# CSRP1 Cysteine and glycine-rich protein 1, Bos taurus

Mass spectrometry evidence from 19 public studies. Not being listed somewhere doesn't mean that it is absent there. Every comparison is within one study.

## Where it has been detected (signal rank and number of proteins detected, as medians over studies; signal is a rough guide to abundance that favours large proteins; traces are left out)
granulosa cells: rank 210 of 4100 (1 study)
myoblasts: rank 280 of 4800 (1 study)
corpus luteum: rank 240 of 1700 (1 study)
anterior pituitary: rank 380 of 3800 (1 study)
soft palate epithelial cells (Bos taurus with Foot-and-mouth disease virus): rank 350 of 2400 (1 study)
endometrial epithelial cells: rank 300 of 1700 (1 study)
submandibular gland: rank 470 of 3100 (1 study)
testis: rank 560 of 4400 (1 study)
kidney: rank 860 of 5200 (1 study)
MDBK cells: rank 680 of 3100 (1 study)
MDBK cells (Bos taurus with Caprine alphaherpesvirus 1): rank 750 of 3100 (1 study)
cerebral cortex: rank 490 of 1200 (1 study)
arcuate nucleus: rank 1000 of 4300 (1 study)
rumen epithelium: rank 880 of 3000 (1 study)
milk somatic cells: rank 660 of 1500 (1 study)
cumulus cells: rank 970 of 2100 (1 study)
blastocyst: rank 1500 of 2300 (1 study)

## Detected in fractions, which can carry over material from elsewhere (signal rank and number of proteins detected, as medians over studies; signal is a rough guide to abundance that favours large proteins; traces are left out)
ovarian medulla, decellularized extracellular matrix: rank 270 of 2200 (1 study)
blood serum, filter-retained particles: rank 200 of 1100 (1 study)
oviduct, decellularized extracellular matrix: rank 300 of 2500 (1 study)
lens cortex, insoluble fraction: rank 220 of 1200 (1 study)
ovarian cortex, decellularized extracellular matrix: rank 290 of 1900 (1 study)
lens cortex, soluble fraction: rank 190 of 710 (1 study)

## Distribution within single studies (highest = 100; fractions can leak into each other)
ovarian medulla decellularized extracellular matrix 100, oviduct decellularized extracellular matrix 85, ovarian cortex decellularized extracellular matrix 71, endometrium decellularized extracellular matrix 19

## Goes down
pregnancy month >7 vs month 1-2 — corpus luteum of German Fleckvieh dairy cows — 1.6x (n=8)

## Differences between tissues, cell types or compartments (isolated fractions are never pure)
endometrium vs oviduct — Bos taurus decellularized extracellular matrix — 4x lower (n=10)
outer cortex region 2 vs inner cortex — soluble fraction of lens cortex fiber cells from bovine lenses — 1.5x higher (n=4)